# PPIP5K2 (Inositol hexakisphosphate and diphosphoinositol-pentakisphosphate kinase) in Chlorocebus sabaeus

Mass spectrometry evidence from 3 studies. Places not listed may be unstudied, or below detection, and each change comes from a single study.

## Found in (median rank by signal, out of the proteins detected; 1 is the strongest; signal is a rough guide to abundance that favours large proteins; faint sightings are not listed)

• Vero E6 cells — rank 2300 of 5100 (2 studies, 1000 to 3700)
• Vero E6 cells (Chlorocebus sabaeus with Severe acute respiratory syndrome coronavirus 2) — rank 2700 of 5200 (2 studies, 1800 to 3500)
• COS-7 cells — rank 3800 of 7900 (1 study)